# RANKL-induced proteome changes in mouse bone marrow-derived preosteoclasts

Mouse bone marrow cells were expanded with M-CSF and then cultured with or without RANKL, in medium containing arginine. RANKL signals through its receptor RANK, via TRAF6, NF-kB and other pathways, to program macrophage-lineage precursors to fuse into bone-resorbing multinucleated osteoclasts. The comparison captures the early protein changes of this programme.

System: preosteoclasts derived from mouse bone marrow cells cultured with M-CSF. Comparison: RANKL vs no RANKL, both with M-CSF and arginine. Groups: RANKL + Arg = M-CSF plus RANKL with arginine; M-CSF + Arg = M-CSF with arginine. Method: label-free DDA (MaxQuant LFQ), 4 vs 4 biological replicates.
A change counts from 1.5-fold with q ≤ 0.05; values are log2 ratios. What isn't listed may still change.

Of 5435 proteins tested, 79 were higher and 30 lower in “RANKL + Arg” than in “M-CSF + Arg”.

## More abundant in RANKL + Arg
Il4i1 (L-amino-acid oxidase) [O09046]: +5.5, 4/4 agree; Fscn1 (Fascin) [Q61553]: +3.2, 4/4 agree; Itgax (Integrin alpha-X) [Q9QXH4]: +2.5, 4/4 agree; Nrp2 (Neuropilin-2) [O35375]: +2.3, 4/4 agree; Gstt1 (Glutathione S-transferase theta-1) [Q64471]: +2.1, 4/4 agree; Alas1 (5-aminolevulinate synthase, non-specific, mitochondrial) [Q8VC19]: +1.9, 4/4 agree; Slc4a7 (Sodium bicarbonate cotransporter 3) [Q8BTY2]: +1.7, 4/4 agree; Acod1 (Cis-aconitate decarboxylase) [P54987]: +1.7, 4/4 agree; Myo10 (Unconventional myosin-X) [F8VQB6]: +1.7, 4/4 agree; Fam32a (Protein FAM32A) [Q9CR80]: +1.6, 4/4 agree; Fam20c (Extracellular serine/threonine protein kinase FAM20C) [Q5MJS3]: +1.6, 4/4 agree; Gpr84 (G-protein coupled receptor 84) [Q8CIM5]: +1.6, 4/4 agree; Nolc1 (Nucleolar and coiled-body phosphoprotein 1) [E9Q5C9]: +1.5, 4/4 agree; Kpna2 (Importin subunit alpha-1) [P52293]: +1.5, 4/4 agree.
Rnf149 (E3 ubiquitin-protein ligase RNF149) [Q3U2C5]: +1.4, 4/4 agree; Malt1 (Mucosa-associated lymphoid tissue lymphoma translocation protein 1 homolog) [Q2TBA3]: +1.4, 4/4 agree; Src (Proto-oncogene tyrosine-protein kinase Src) [P05480]: +1.4, 4/4 agree; Icam1 (Intercellular adhesion molecule 1) [P13597]: +1.4, 4/4 agree; Uhrf1 (E3 ubiquitin-protein ligase UHRF1) [Q8VDF2]: +1.4, 4/4 agree; Atp6ap2 (Renin receptor) [Q9CYN9]: +1.3, 4/4 agree; Rrm2 (Ribonucleoside-diphosphate reductase subunit M2) [P11157]: +1.3, 4/4 agree; Plxnd1 (Plexin-D1) [Q3UH93]: +1.2, 4/4 agree; St3gal1 (CMP-N-acetylneuraminate-beta-galactosamide-alpha-2,3-sialyltransferase 1) [P54751]: +1.1, 4/4 agree; Sema4d (Semaphorin-4D) [O09126]: +1.1, 4/4 agree; Acsl1 (Long-chain-fatty-acid--CoA ligase 1) [P41216]: +1.1, 4/4 agree; Slc2a1 (Solute carrier family 2, facilitated glucose transporter member 1) [P17809]: +1.1, 4/4 agree; Sdhaf2 (Succinate dehydrogenase assembly factor 2, mitochondrial) [Q8C6I2]: +1.1, 4/4 agree; Sestd1 (SEC14 domain and spectrin repeat-containing protein 1) [Q80UK0]: +1.1, 4/4 agree.
Fgr (Tyrosine-protein kinase Fgr) [P14234]: +1.0, 4/4 agree; Ktn1 (Kinectin) [A0A087WQQ5]: +1.0, 4/4 agree; Nufip2 (FMR1-interacting protein NUFIP2) [Q5F2E7]: +1.0, 4/4 agree; Slfn9 (Schlafen family member 9) [B1ARD6]: +1.0, 4/4 agree; Ivns1abp (Influenza virus NS1A-binding protein homolog) [Q920Q8]: +1.0, 4/4 agree; Top2a (DNA topoisomerase 2-alpha) [Q01320]: +1.0, 4/4 agree; Gm20441 (glutathione transferase) [G3UYJ7]: +1.0, 4/4 agree; Pex16 (Peroxisomal membrane protein PEX16) [Q91XC9]: +0.9, 4/4 agree; Gnl3 (Guanine nucleotide-binding protein-like 3) [Q8CI11]: +0.9, 4/4 agree; Atp6ap1 (V-type proton ATPase subunit S1) [Q9R1Q9]: +0.9, 4/4 agree; Igf2r (Cation-independent mannose-6-phosphate receptor) [Q07113]: +0.8, 4/4 agree; Cd74 (H-2 class II histocompatibility antigen gamma chain) [P04441]: +0.8, 4/4 agree; B4galnt1 (Beta-1,4 N-acetylgalactosaminyltransferase 1) [Q09200]: +0.8, 4/4 agree; Rpl36a (Large ribosomal subunit protein eL42) [P83882]: +0.8, 4/4 agree.
Relb (Transcription factor RelB) [Q04863]: +0.8, 4/4 agree; Cluh (Clustered mitochondria protein homolog) [Q5SW19]: +0.8, 4/4 agree; Fnbp1l (Formin-binding protein 1-like) [Q8K012]: +0.8, 4/4 agree; Ptpn12 (Tyrosine-protein phosphatase non-receptor type 12) [P35831]: +0.7, 4/4 agree; Ass1 (Argininosuccinate synthase) [P16460]: +0.7, 4/4 agree; Myo1e (Unconventional myosin-Ie) [E9Q634]: +0.7, 4/4 agree; Rrp12 (RRP12-like protein) [Q6P5B0]: +0.7, 4/4 agree; Ero1b (ERO1-like protein beta) [Q8R2E9]: +0.7, 4/4 agree; Inf2 (Inverted formin-2) [Q0GNC1]: +0.7, 4/4 agree; Impdh2 (Inosine-5'-monophosphate dehydrogenase 2) [P24547]: +0.7, 4/4 agree; Hspa1a/Hspa1b (Heat shock 70 kDa protein 1A) [Q61696]: +0.7, 4/4 agree; Ephx1 (Epoxide hydrolase 1) [Q9D379]: +0.6, 4/4 agree; Nfkb2 (Nuclear factor NF-kappa-B p100 subunit) [Q9WTK5]: +0.6, 4/4 agree; Abca1 (Phospholipid-transporting ATPase ABCA1) [P41233]: +0.6, 4/4 agree.
Itga5 (Integrin alpha-5) [P11688]: +0.6, 4/4 agree; Galnt7 (N-acetylgalactosaminyltransferase 7) [Q80VA0]: +0.6, 4/4 agree; Pes1 (Pescadillo homolog) [Q9EQ61]: +0.6, 4/4 agree; Prkcd (Protein kinase C delta type) [P28867]: +0.6, 4/4 agree; Mybbp1a (Myb-binding protein 1A) [Q7TPV4]: +0.6, 4/4 agree.

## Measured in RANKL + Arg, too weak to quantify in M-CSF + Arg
Traf1 (TNF receptor-associated factor 1) [P39428]: 4/4 replicates; Dtd2 (D-aminoacyl-tRNA deacylase 2) [Q8BHA3]: 4/4 replicates; Ppp1r12b (Protein phosphatase 1 regulatory subunit 12B) [Q8BG95]: 4/4 replicates; Fam177a1 (Protein FAM177A1) [Q8BR63]: 4/4 replicates; Polr2f (DNA-directed RNA polymerases I, II, and III subunit RPABC2) [P61219]: 4/4 replicates; Jdp2 (Jun dimerization protein 2) [P97875]: 4/4 replicates; Wdtc1 (WD and tetratricopeptide repeats protein 1) [Q80ZK9]: 4/4 replicates; Nectin2 (Nectin-2) [P32507]: 4/4 replicates; Ngdn (Neuroguidin) [Q9DB96]: 4/4 replicates; Txnip (Thioredoxin-interacting protein) [Q8BG60]: 4/4 replicates; Adgre4 (Adhesion G protein-coupled receptor E4) [Q91ZE5]: 4/4 replicates; Kif2c (Kinesin-like protein KIF2C) [Q922S8]: 4/4 replicates; Ube2s (Ubiquitin-conjugating enzyme E2 S) [Q921J4]: 4/4 replicates; Jarid2 (Protein Jumonji) [Q62315]: 4/4 replicates; Iqgap3 (IQ motif containing GTPase activating protein 3) [F8VQ29]: 4/4 replicates; Ctsk (Cathepsin K) [P55097]: 4/4 replicates; Gpc1 (Glypican-1) [Q9QZF2]: 4/4 replicates; Crtap (Cartilage-associated protein) [Q9CYD3]: 4/4 replicates.

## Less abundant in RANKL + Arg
Fcrl2 (Fc receptor like 2) [Q9EQY5]: -3.2, 3/3 agree; Hpgd (15-hydroxyprostaglandin dehydrogenase [NAD(+)]) [Q8VCC1]: -2.8, 4/4 agree; C1qc (Complement C1q subcomponent subunit C) [Q02105]: -1.6, 4/4 agree; C1qb (Complement C1q subcomponent subunit B) [P14106]: -1.5, 4/4 agree; Fcgr4 (Low affinity immunoglobulin gamma Fc region receptor III-A) [A0A0B4J1G0]: -1.4, 4/4 agree; Sgpp1 (Sphingosine-1-phosphate phosphatase 1) [Q9JI99]: -1.2, 4/4 agree; Rtp4 (Receptor-transporting protein 4) [Q9ER80]: -1.2, 2/2 agree; C1qa (Complement C1q subcomponent subunit A) [P98086]: -1.1, 4/4 agree; Clec10a (C-type lectin domain family 10 member A) [P49300]: -1.1, 4/4 agree.
Nrp1 (Neuropilin-1) [P97333]: -1.1, 4/4 agree; Antxr2 (Anthrax toxin receptor 2) [Q6DFX2]: -1.0, 4/4 agree; Fcgr3 (Fc receptor, IgG, low affinity III) [E9PUV2]: -1.0, 3/3 agree; Hfe (Hereditary hemochromatosis protein homolog) [P70387]: -1.0, 4/4 agree; Slc40a1 (Ferroportin) [Q9JHI9]: -1.0, 4/4 agree; Rsad2 (S-adenosylmethionine-dependent nucleotide dehydratase RSAD2) [Q8CBB9]: -0.9, 4/4 agree; Fcgr1 (High affinity immunoglobulin gamma Fc receptor I) [P26151]: -0.8, 4/4 agree; Iigp1 (Interferon-inducible GTPase 1) [Q9QZ85]: -0.8, 4/4 agree; Ophn1 (Oligophrenin-1) [Q99J31]: -0.8, 4/4 agree.
Mef2c/Mef2a (Myocyte-specific enhancer factor 2C) [Q8CFN5]: -0.8, 4/4 agree; Agpat3 (1-acyl-sn-glycerol-3-phosphate acyltransferase gamma) [Q9D517]: -0.8, 4/4 agree; Wwp1 (NEDD4-like E3 ubiquitin-protein ligase WWP1) [Q8BZZ3]: -0.8, 4/4 agree; Abca9 (ATP-binding cassette sub-family A member 9) [Q8K449]: -0.7, 4/4 agree; Ywhaq (14-3-3 protein theta) [P68254]: -0.7, 4/4 agree; Slc26a11 (Sodium-independent sulfate anion transporter) [Q80ZD3]: -0.7, 4/4 agree; Itga6 (Integrin alpha-6) [Q61739]: -0.7, 4/4 agree; Marcks (Myristoylated alanine-rich C-kinase substrate) [P26645]: -0.7, 4/4 agree; Paox (Peroxisomal N(1)-acetyl-spermine/spermidine oxidase) [Q8C0L6]: -0.7, 4/4 agree.
Aldh7a1 (Alpha-aminoadipic semialdehyde dehydrogenase) [Q9DBF1]: -0.7, 4/4 agree; Itgb5 (Integrin beta-5) [O70309]: -0.6, 4/4 agree; Ctsb (Cathepsin B) [P10605]: -0.6, 4/4 agree.

Proteins rising with RANKL include Src kinase and fascin, both involved in osteoclast cytoskeletal organisation, as well as the NF-kB pathway members RelB and TRAF1 and the transcriptional regulator Jdp2. Also higher are Itgax (CD11c), Il4i1 and several proliferation-associated proteins (Kpna2, Uhrf1, Rrm2). Macrophage proteins such as the complement C1q chains and several Fc gamma receptors fall.